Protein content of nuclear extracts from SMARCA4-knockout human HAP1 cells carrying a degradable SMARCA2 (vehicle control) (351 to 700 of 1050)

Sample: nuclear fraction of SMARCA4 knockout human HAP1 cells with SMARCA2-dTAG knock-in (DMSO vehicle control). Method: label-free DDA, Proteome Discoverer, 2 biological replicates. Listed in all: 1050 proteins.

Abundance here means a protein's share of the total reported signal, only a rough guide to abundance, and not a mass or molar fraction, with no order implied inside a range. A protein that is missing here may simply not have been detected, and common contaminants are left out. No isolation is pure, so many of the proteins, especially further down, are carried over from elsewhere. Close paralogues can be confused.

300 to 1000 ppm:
gene,protein,annotated in
ABCF1,ATP-binding cassette sub-family F member 1,cytoplasm and nucleus
ARGLU1,Arginine and glutamate-rich protein 1,nucleus and chromosome
ATP5F1C,"ATP synthase F(1) complex subunit gamma, mitochondrial",mitochondrion
ATP5PD,"ATP synthase peripheral stalk subunit d, mitochondrial",mitochondrion
BAZ1A,Bromodomain adjacent to zinc finger domain protein 1A,nucleus
BCAS2,Pre-mRNA-splicing factor SPF27,nucleus and nucleolus
BRD4,Bromodomain-containing protein 4,nucleus and chromosome
CALM3,Calmodulin-3,cytoplasm and cytoskeleton
CAPRIN1,Caprin-1,cytoplasm and cytoplasmic ribonucleoprotein granule
CBX3,Chromobox protein homolog 3,nucleus
CCT2,T-complex protein 1 subunit beta,cytoplasm
CCT4,T-complex protein 1 subunit delta,cytoplasm and melanosome
CCT6A,T-complex protein 1 subunit zeta,cytoplasm
CCT7,T-complex protein 1 subunit eta,cytoplasm
CDK11B,Cyclin-dependent kinase 11B,cytoplasm and nucleus
CDKN2AIP,CDKN2A-interacting protein,nucleus and nucleoplasm
CENPV,Centromere protein V,chromosome and centromere
CEP170,Centrosomal protein of 170 kDa,cytoplasm and cytoskeleton
CFL1,Cofilin-1,nucleus and cytoplasm
CKAP4,Cytoskeleton-associated protein 4,endoplasmic reticulum and cell membrane
CPSF2,Cleavage and polyadenylation specificity factor subunit 2,nucleus
CPSF3,Cleavage and polyadenylation specificity factor subunit 3,nucleus
CSTF1,Cleavage stimulation factor subunit 1,nucleus
CSTF2,Cleavage stimulation factor subunit 2,nucleus
CTNNBL1,Beta-catenin-like protein 1,nucleus and cytoplasm
CTR9,RNA polymerase-associated protein CTR9 homolog,nucleus
DCTN1,Dynactin subunit 1,cytoplasm and cytoskeleton
DDX42,ATP-dependent RNA helicase DDX42,cytoplasm and nucleus
DDX49,Probable ATP-dependent RNA helicase DDX49,nucleus and nucleolus
DDX52,Probable ATP-dependent RNA helicase DDX52,nucleus and nucleolus
DHX30,ATP-dependent RNA helicase DHX30,cytoplasm and mitochondrion
DIMT1,Dimethyladenosine transferase,nucleus and nucleoplasm
DOCK7,Dedicator of cytokinesis protein 7,cell projection and axon
DYNC1I2,Cytoplasmic dynein 1 intermediate chain 2,cytoplasm and cytoskeleton
EDF1,Endothelial differentiation-related factor 1,cytoplasm and nucleus
EEF1G,Elongation factor 1-gamma,
EIF2S3,Eukaryotic translation initiation factor 2 subunit 3,cytoplasm and cytosol
EIF3A,Eukaryotic translation initiation factor 3 subunit A,cytoplasm
EXOSC9,Exosome complex component RRP45,cytoplasm and nucleus
FIP1L1,Pre-mRNA 3'-end-processing factor FIP1,nucleus
FXR1,RNA-binding protein FXR1,cytoplasm and cytoplasmic ribonucleoprotein granule
GAR1,H/ACA ribonucleoprotein complex subunit 1,nucleus and nucleolus
GLG1,Golgi apparatus protein 1,Golgi and cytoplasm
HADHB,"Trifunctional enzyme subunit beta, mitochondrial",mitochondrion and endoplasmic reticulum
HEATR1,HEAT repeat-containing protein 1,nucleus and nucleolus
HELLS,Lymphoid-specific helicase,nucleus
HMGN5,High mobility group nucleosome-binding domain-containing protein 5,nucleus
HNRNPUL1,Heterogeneous nuclear ribonucleoprotein U-like protein 1,nucleus
INTS3,Integrator complex subunit 3,nucleus and cytoplasm
LAS1L,Ribosomal biogenesis protein LAS1L,nucleus and nucleolus
LMO7,LIM domain only protein 7,
LUZP1,Leucine zipper protein 1,cytoplasm and cytoskeleton
MAPRE1,Microtubule-associated protein RP/EB family member 1,cytoplasm and cytoskeleton
MARCKS,Myristoylated alanine-rich C-kinase substrate,cell membrane and cytoplasm
MDN1,Midasin,nucleus and nucleolus
MPG,DNA-3-methyladenine glycosylase,cytoplasm and mitochondrion
MTDH,Protein LYRIC,endoplasmic reticulum and nucleus
MYL12B,Myosin regulatory light chain 12B,
NOC2L,Nucleolar complex protein 2 homolog,nucleus and nucleoplasm
NOL10,Nucleolar protein 10,nucleus and nucleolus
NXF1,Nuclear RNA export factor 1,nucleus and nucleoplasm
PAK1IP1,p21-activated protein kinase-interacting protein 1,nucleus and nucleolus
PCBP1,Poly(rC)-binding protein 1,nucleus and cytoplasm
PCBP2,Poly(rC)-binding protein 2,nucleus and cytoplasm
PDHA1,"Pyruvate dehydrogenase E1 component subunit alpha, somatic form, mitochondrial",mitochondrion
PHF5A,PHD finger-like domain-containing protein 5A,nucleus
POLR1B,DNA-directed RNA polymerase I subunit RPA2,nucleus and nucleolus
POLR1G,DNA-directed RNA polymerase I subunit RPA34,nucleus and nucleolus
POLR2E,"DNA-directed RNA polymerases I, II, and III subunit RPABC1",nucleus and nucleolus
PPIG,Peptidyl-prolyl cis-trans isomerase G,nucleus
PPP1CA,Serine/threonine-protein phosphatase PP1-alpha catalytic subunit,cytoplasm and nucleus
PPP1CB,Serine/threonine-protein phosphatase PP1-beta catalytic subunit,cytoplasm and nucleus
PPP1CC,Serine/threonine-protein phosphatase PP1-gamma catalytic subunit,cytoplasm and nucleus
PRP4K,Serine/threonine-protein kinase PRP4 homolog,nucleus and chromosome
RACK1,Small ribosomal subunit protein RACK1,cell membrane and cytoplasm
RANGAP1,Ran GTPase-activating protein 1,cytoplasm and nucleus
RBM17,Splicing factor 45,nucleus
RBM28,RNA-binding protein 28,nucleus and nucleolus
RFC1,Replication factor C subunit 1,nucleus
RFC3,Replication factor C subunit 3,nucleus
RPL21,Large ribosomal subunit protein eL21,cytoplasm and cytosol
RPL23,Large ribosomal subunit protein uL14,cytoplasm
RPL26,Large ribosomal subunit protein uL24,cytoplasm
RPL28,Large ribosomal subunit protein eL28,cytoplasm
RPL34,Large ribosomal subunit protein eL34,cytoplasm and cytosol
RPL36,Large ribosomal subunit protein eL36,cytoplasm and cytosol
RPL9,Large ribosomal subunit protein uL6,cytoplasm
RPS11,Small ribosomal subunit protein uS17,cytoplasm and nucleus
RPS16,Small ribosomal subunit protein uS9,cytoplasm and nucleus
RPS7,Small ribosomal subunit protein eS7,cytoplasm and cytoskeleton
RPS9,Small ribosomal subunit protein uS4,cytoplasm and nucleus
RPSA,Small ribosomal subunit protein uS2,cell membrane and cytoplasm
RRP1,Ribosomal RNA processing protein 1 homolog A,nucleus and nucleolus
RRS1,Ribosome biogenesis regulatory protein homolog,nucleus and nucleolus
SAMD1,Sterile alpha motif domain-containing protein 1,nucleus and chromosome
SCML2,Sex comb on midleg-like protein 2,nucleus
SEPTIN2,Septin-2,cytoplasm and cytoskeleton
SF3A2,Splicing factor 3A subunit 2,nucleus
SF3B5,Splicing factor 3B subunit 5,nucleus
SMARCC1,SWI/SNF complex subunit SMARCC1,nucleus and cytoplasm
SNRPB2,U2 small nuclear ribonucleoprotein B'',nucleus
SNRPE,Small nuclear ribonucleoprotein E,cytoplasm and cytosol
SNW1,SNW domain-containing protein 1,nucleus
SOX2,Transcription factor SOX-2,nucleus and cytoplasm
SPECC1L,Cytospin-A,cytoplasm and cytoskeleton
SRP14,Signal recognition particle 14 kDa protein,cytoplasm
SSBP1,"Single-stranded DNA-binding protein, mitochondrial",mitochondrion
STRBP,Spermatid perinuclear RNA-binding protein,cytoplasm
THOC5,THO complex subunit 5,nucleus and cytoplasm
THOC6,THO complex subunit 6,nucleus
TJP2,Tight junction protein 2,cell junction and adherens junction
UHRF1,E3 ubiquitin-protein ligase UHRF1,nucleus
UTP20,Small subunit processome component 20 homolog,nucleus and nucleolus
WDR1,WD repeat-containing protein 1,cytoplasm and cytoskeleton
WTAP,Pre-mRNA-splicing regulator WTAP,nucleus and nucleoplasm
YWHAE,14-3-3 protein epsilon,nucleus and cytoplasm

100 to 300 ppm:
gene,protein name,annotated in
ACTL6A,Actin-like protein 6A,nucleus
ACTN1,Alpha-actinin-1,cytoplasm and cytoskeleton
ACTR1A,Alpha-centractin,cytoplasm and cytoskeleton
ADD1,Alpha-adducin,cytoplasm and cytoskeleton
AKAP17A,A-kinase anchor protein 17A,nucleus
ANAPC1,Anaphase-promoting complex subunit 1,
ANAPC7,Anaphase-promoting complex subunit 7,cytoplasm and cytoskeleton
ANLN,Anillin,nucleus and cytoplasm
AP2B1,AP-2 complex subunit beta,cell membrane and membrane
AQR,RNA helicase aquarius,nucleus and nucleoplasm
ARID3B,AT-rich interactive domain-containing protein 3B,nucleus
ATP5F1D,"ATP synthase F(1) complex subunit delta, mitochondrial",mitochondrion
ATP5MG,"ATP synthase F(0) complex subunit g, mitochondrial",mitochondrion
ATP5PO,"ATP synthase peripheral stalk subunit OSCP, mitochondrial",mitochondrion
BASP1,Brain acid soluble protein 1,cell membrane and cell projection
BLM,RecQ-like DNA helicase BLM,nucleus
BMS1,Ribosome biogenesis protein BMS1 homolog,nucleus and nucleolus
BPTF,Nucleosome-remodeling factor subunit BPTF,cytoplasm and nucleus
BRD2,Bromodomain-containing protein 2,nucleus and chromosome
BRD3,Bromodomain-containing protein 3,nucleus and chromosome
CAPZA1,F-actin-capping protein subunit alpha-1,cytoplasm and cytoskeleton
CBX5,Chromobox protein homolog 5,nucleus and chromosome
CCAR2,Cell cycle and apoptosis regulator protein 2,nucleus and cytoplasm
CCDC124,Coiled-coil domain-containing protein 124,cytoplasm and cytoskeleton
CCDC86,Coiled-coil domain-containing protein 86,nucleus and chromosome
CCNB1,G2/mitotic-specific cyclin-B1,cytoplasm and nucleus
CCT5,T-complex protein 1 subunit epsilon,cytoplasm and cytoskeleton
CD2BP2,CD2 antigen cytoplasmic tail-binding protein 2,cytoplasm and nucleus
CDC27,Cell division cycle protein 27 homolog,nucleus and cytoplasm
CDK7,Cyclin-dependent kinase 7,nucleus and cytoplasm
CELF1,CUGBP Elav-like family member 1,nucleus and cytoplasm
CFL2,Cofilin-2,nucleus and cytoplasm
CGGBP1,CGG triplet repeat-binding protein 1,nucleus
CHD3,Chromodomain-helicase-DNA-binding protein 3,nucleus and pml body
CHD4,Chromodomain-helicase-DNA-binding protein 4,nucleus and cytoplasm
CIRBP,Cold-inducible RNA-binding protein,nucleus and nucleoplasm
CLASP2,CLIP-associating protein 2,cytoplasm and cytoskeleton
CLIP1,CAP-Gly domain-containing linker protein 1,cytoplasm and cytoskeleton
CLTA,Clathrin light chain A,cytoplasmic vesicle membrane and membrane
CMAS,N-acylneuraminate cytidylyltransferase,nucleus
CNN3,Calponin-3,
CNP,"2',3'-cyclic-nucleotide 3'-phosphodiesterase",membrane and melanosome
COIL,Coilin,nucleus and cajal body
CORO1A,Coronin-1A,cytoplasm and cytoskeleton
COX4I1,"Cytochrome c oxidase subunit 4 isoform 1, mitochondrial",mitochondrion
CPSF7,Cleavage and polyadenylation specificity factor subunit 7,nucleus and cytoplasm
CREBBP,CREB-binding protein,cytoplasm and nucleus
CRMP1,Dihydropyrimidinase-related protein 1,cytoplasm and cytoskeleton
CSNK1A1,Casein kinase I isoform alpha,cytoplasm and cytoskeleton
CSNK2A1,Casein kinase II subunit alpha,nucleus
CSNK2B,Casein kinase II subunit beta,nucleus
CTCF,Transcriptional repressor CTCF,nucleus and nucleoplasm
CTNNA1,Catenin alpha-1,cytoplasm and cytoskeleton
CTNND1,Catenin delta-1,cell junction and adherens junction
CUSTOS,Protein CUSTOS,nucleus
CWC15,Spliceosome-associated protein CWC15 homolog,nucleus
DBNL,Drebrin-like protein,cytoplasm and cytoskeleton
DCTN2,Dynactin subunit 2,cytoplasm and cytoskeleton
DDX10,Probable ATP-dependent RNA helicase DDX10,cytoplasm and nucleus
DDX39A,ATP-dependent RNA helicase DDX39A,nucleus and cytoplasm
DDX41,Probable ATP-dependent RNA helicase DDX41,nucleus and cytoplasm
DDX51,ATP-dependent RNA helicase DDX51,nucleus and nucleolus
DDX54,ATP-dependent RNA helicase DDX54,nucleus and nucleolus
DHX37,Probable ATP-dependent RNA helicase DHX37,nucleus and nucleolus
DLD,"Dihydrolipoyl dehydrogenase, mitochondrial",mitochondrion and nucleus
DLST,"Dihydrolipoyllysine-residue succinyltransferase component of 2-oxoglutarate dehydrogenase complex, mitochondrial",mitochondrion and nucleus
DNAJC8,DnaJ homolog subfamily C member 8,nucleus
DPPA4,Developmental pluripotency-associated protein 4,nucleus
DYNC1LI1,Cytoplasmic dynein 1 light intermediate chain 1,cytoplasm and chromosome
DYNLL1,"Dynein light chain 1, cytoplasmic",cytoplasm and cytoskeleton
EEF2,Elongation factor 2,cytoplasm and nucleus
ELOA,Elongin-A,nucleus
ELOB,Elongin-B,nucleus
EMD,Emerin,nucleus
ENAH,Protein enabled homolog,cytoplasm and cytoskeleton
EP400,E1A-binding protein p400,nucleus
EPRS1,Bifunctional glutamate/proline--tRNA ligase,cytoplasm and cytosol
ESF1,ESF1 homolog,nucleus and nucleolus
EXOSC2,Exosome complex component RRP4,cytoplasm and nucleus
EXOSC6,Exosome complex component MTR3,cytoplasm and nucleus
EXOSC7,Exosome complex component RRP42,nucleus and nucleolus
FAR1,Fatty acyl-CoA reductase 1,peroxisome
FARSB,Phenylalanine--tRNA ligase beta subunit,cytoplasm
FNBP4,Formin-binding protein 4,
G3BP2,Ras GTPase-activating protein-binding protein 2,cytoplasm and stress granule
GOLGA2,Golgin subfamily A member 2,Golgi and endoplasmic reticulum
GPATCH4,G patch domain-containing protein 4,
GTF3C3,General transcription factor 3C polypeptide 3,nucleus
GTF3C4,General transcription factor 3C polypeptide 4,nucleus
H1-3,Histone H1.3,nucleus and chromosome
HDAC2,Histone deacetylase 2,nucleus and cytoplasm
HIP1,Huntingtin-interacting protein 1,cytoplasm and nucleus
HK1,Hexokinase-1,mitochondrion and cytoplasm
HMGA2,High mobility group protein HMGI-C,nucleus
HSD17B4,Peroxisomal multifunctional enzyme type 2,peroxisome
HTATSF1,17S U2 SnRNP complex component HTATSF1,nucleus and chromosome
INTS1,Integrator complex subunit 1,nucleus
INTS7,Integrator complex subunit 7,nucleus and chromosome
IWS1,Protein IWS1 homolog,nucleus
KDM1A,Lysine-specific histone demethylase 1A,nucleus and chromosome
KDM2A,Lysine-specific demethylase 2A,nucleus and nucleoplasm
KIF11,Kinesin-like protein KIF11,cytoplasm and cytoskeleton
KIF23,Kinesin-like protein KIF23,nucleus and cytoplasm
KRI1,Protein KRI1 homolog,
KTN1,Kinectin,endoplasmic reticulum
LETM1,Mitochondrial proton/calcium exchanger protein,mitochondrion
LMNA,Prelamin-A/C,nucleus and nucleoplasm
LRRC59,Leucine-rich repeat-containing protein 59,microsome membrane and endoplasmic reticulum
LSM14A,Protein LSM14 homolog A,cytoplasm and p-body
LSM2,U6 snRNA-associated Sm-like protein LSm2,nucleus
LSM4,U6 snRNA-associated Sm-like protein LSm4,nucleus
LSM6,U6 snRNA-associated Sm-like protein LSm6,cytoplasm and nucleus
LSM8,U6 snRNA-associated Sm-like protein LSm8,nucleus
LUC7L3,Luc7-like protein 3,nucleus
MACF1,"Microtubule-actin cross-linking factor 1, isoforms 1/2/3/4/5",cytoplasm and cytoskeleton
MAD1L1,Mitotic spindle assembly checkpoint protein MAD1,nucleus and chromosome
MAP7D3,MAP7 domain-containing protein 3,cytoplasm and cytoskeleton
MARCKSL1,MARCKS-related protein,cytoplasm and cytoskeleton
MECP2,Methyl-CpG-binding protein 2,nucleus
MORF4L1,Mortality factor 4-like protein 1,nucleus
MORF4L2,Mortality factor 4-like protein 2,nucleus
MOV10,Helicase MOV-10,cytoplasm and p-body
MRE11,Double-strand break repair protein MRE11,nucleus and chromosome
MRPL12,Large ribosomal subunit protein bL12m,mitochondrion
MRTO4,mRNA turnover protein 4 homolog,nucleus and nucleolus
MTA2,Metastasis-associated protein MTA2,nucleus
MTPAP,"Poly(A) RNA polymerase, mitochondrial",cytoplasm and mitochondrion
NBN,Nibrin,nucleus and chromosome
NCBP3,Nuclear cap-binding protein subunit 3,nucleus and cytoplasm
NOC3L,Nucleolar complex protein 3 homolog,nucleus and nucleolus
NOM1,Nucleolar MIF4G domain-containing protein 1,nucleus and nucleolus
NSD2,Histone-lysine N-methyltransferase NSD2,nucleus and chromosome
NUP50,Nuclear pore complex protein Nup50,nucleus and nuclear pore complex
NUSAP1,Nucleolar and spindle-associated protein 1,cytoplasm and nucleus
OGDH,2-oxoglutarate dehydrogenase complex component E1,mitochondrion and nucleus
PA2G4,Proliferation-associated protein 2G4,cytoplasm and nucleus
PAFAH1B1,Platelet-activating factor acetylhydrolase IB subunit beta,cytoplasm and cytoskeleton
PAWR,PRKC apoptosis WT1 regulator protein,cytoplasm and nucleus
PCF11,Pre-mRNA cleavage complex 2 protein Pcf11,nucleus
PCLAF,PCNA-associated factor,nucleus and cytoplasm
PDHB,"Pyruvate dehydrogenase E1 component subunit beta, mitochondrial",mitochondrion
PHF3,PHD finger protein 3,
PLEC,Plectin,cytoplasm and cytoskeleton
PLEKHA5,Pleckstrin homology domain-containing family A member 5,cytoplasm
PLS1,Plastin-1,cytoplasm and cell projection
POLR1C,DNA-directed RNA polymerases I and III subunit RPAC1,nucleus and nucleolus
POLR1F,DNA-directed RNA polymerase I subunit RPA43,nucleus and nucleolus
POLR2B,DNA-directed RNA polymerase II subunit RPB2,nucleus
POP1,Ribonucleases P/MRP protein subunit POP1,nucleus and nucleolus
PPIA,Peptidyl-prolyl cis-trans isomerase A,cytoplasm and secreted
PPP1R10,Serine/threonine-protein phosphatase 1 regulatory subunit 10,nucleus and chromosome
PPP1R18,Phostensin,cytoplasm and cytoskeleton
PPP2R1A,Serine/threonine-protein phosphatase 2A 65 kDa regulatory subunit A alpha isoform,cytoplasm and nucleus
PRC1,Protein regulator of cytokinesis 1,nucleus and cytoplasm
PRDX1,Peroxiredoxin-1,cytoplasm and melanosome
PRKAR2A,cAMP-dependent protein kinase type II-alpha regulatory subunit,cytoplasm and cell membrane
PTBP2,Polypyrimidine tract-binding protein 2,nucleus
PYCR1,"Pyrroline-5-carboxylate reductase 1, mitochondrial",mitochondrion
PYM1,Partner of Y14 and mago,cytoplasm and nucleus
RALY,RNA-binding protein Raly,nucleus
RAVER1,Ribonucleoprotein PTB-binding 1,nucleus and cytoplasm
RBBP6,E3 ubiquitin-protein ligase RBBP6,nucleus and nucleolus
RBBP7,Histone-binding protein RBBP7,nucleus
RBM26,RNA-binding protein 26,
RBM27,RNA-binding protein 27,cytoplasm and nucleus
RBM34,RNA-binding protein 34,nucleus and nucleolus
RBM4,RNA-binding protein 4,nucleus and nucleolus
RBM42,RNA-binding protein 42,nucleus and cytoplasm
RBM6,RNA-binding protein 6,nucleus
RBMX2,"RNA-binding motif protein, X-linked 2",nucleus
RBMXL1,"RNA binding motif protein, X-linked-like-1",nucleus
RBPJ,Recombining binding protein suppressor of hairless,nucleus and cytoplasm
RECQL,ATP-dependent DNA helicase Q1,nucleus
REXO4,RNA exonuclease 4,nucleus and nucleolus
RFC5,Replication factor C subunit 5,nucleus
RPA1,Replication protein A 70 kDa DNA-binding subunit,nucleus and pml body
RPA2,Replication protein A 32 kDa subunit,nucleus and pml body
RPL24,Large ribosomal subunit protein eL24,cytoplasm
RPL29,Large ribosomal subunit protein eL29,cytoplasm
RPL32,Large ribosomal subunit protein eL32,cytoplasm
RPL36A,Large ribosomal subunit protein eL42,cytoplasm
RPL37A,Large ribosomal subunit protein eL43,cytoplasm
RPN1,Dolichyl-diphosphooligosaccharide--protein glycosyltransferase subunit 1,endoplasmic reticulum and melanosome
RPRD2,Regulation of nuclear pre-mRNA domain-containing protein 2,
RPS10,Small ribosomal subunit protein eS10,cytoplasm and nucleus
RPS12,Small ribosomal subunit protein eS12,cytoplasm and nucleus
RPS2,Small ribosomal subunit protein uS5,cytoplasm and nucleus
RPS20,Small ribosomal subunit protein uS10,cytoplasm
RPS23,Small ribosomal subunit protein uS12,cytoplasm and cytosol
RPS26,Small ribosomal subunit protein eS26,cytoplasm and cytosol
RPS5,Small ribosomal subunit protein uS7,cytoplasm and nucleus
RRP12,RRP12-like protein,nucleus and nucleolus
RRP7A,Ribosomal RNA-processing protein 7 homolog A,nucleus and nucleolus
SCAF1,"Splicing factor, arginine/serine-rich 19",nucleus
SCAF11,Protein SCAF11,nucleus
SCAF4,SR-related and CTD-associated factor 4,nucleus
SDAD1,Protein SDA1 homolog,nucleus and nucleolus
SERF2,Small EDRK-rich factor 2,
SF3B6,Splicing factor 3B subunit 6,nucleus
SHMT2,"Serine hydroxymethyltransferase, mitochondrial",mitochondrion and cytoplasm
SLC25A3,Solute carrier family 25 member 3,mitochondrion
SMARCE1,SWI/SNF-related matrix-associated actin-dependent regulator of chromatin subfamily E member 1,nucleus
SON,Protein SON,nucleus
SPEN,Msx2-interacting protein,nucleus
SRBD1,S1 RNA-binding domain-containing protein 1,
SUMO2,Small ubiquitin-related modifier 2,nucleus and pml body
TAF15,TATA-binding protein-associated factor 2N,nucleus and cytoplasm
TEX10,Testis-expressed protein 10,nucleus and nucleoplasm
TFIP11,Tuftelin-interacting protein 11,cytoplasm and nucleus
THOC7,THO complex subunit 7,cytoplasm and nucleus
TIAL1,Nucleolysin TIAR,nucleus and cytoplasm
TIMM13,Mitochondrial import inner membrane translocase subunit Tim13,mitochondrion
TMA16,Translation machinery-associated protein 16,nucleus
TOX4,TOX high mobility group box family member 4,nucleus and chromosome
TPM2,Tropomyosin beta chain,cytoplasm and cytoskeleton
TRIR,Telomerase RNA component interacting RNase,
TRRAP,Transformation/transcription domain-associated protein,nucleus
URB1,Nucleolar pre-ribosomal-associated protein 1,nucleus and nucleolus
URB2,Unhealthy ribosome biogenesis protein 2 homolog,nucleus and nucleolus
USP7,Ubiquitin carboxyl-terminal hydrolase 7,nucleus and cytoplasm
UTP18,U3 small nucleolar RNA-associated protein 18 homolog,nucleus and nucleolus
UTP25,U3 small nucleolar RNA-associated protein 25 homolog,nucleus and nucleolus
WDHD1,WD repeat and HMG-box DNA-binding protein 1,nucleus and nucleoplasm
WDR43,WD repeat-containing protein 43,nucleus and nucleolus
XAB2,Pre-mRNA-splicing factor SYF1,nucleus
XPC,DNA repair protein complementing XP-C cells,nucleus and chromosome
XRCC1,DNA repair protein XRCC1,nucleus and chromosome
YBX1,Y-box-binding protein 1,cytoplasm and nucleus
YTHDC1,YTH domain-containing protein 1,nucleus
YWHAZ,14-3-3 protein zeta/delta,cytoplasm and melanosome
ZC3H13,Zinc finger CCCH domain-containing protein 13,nucleus and nucleoplasm
ZC3H14,Zinc finger CCCH domain-containing protein 14,nucleus and cytoplasm
ZMYM2,Zinc finger MYM-type protein 2,nucleus
ZNF512,Zinc finger protein 512,nucleus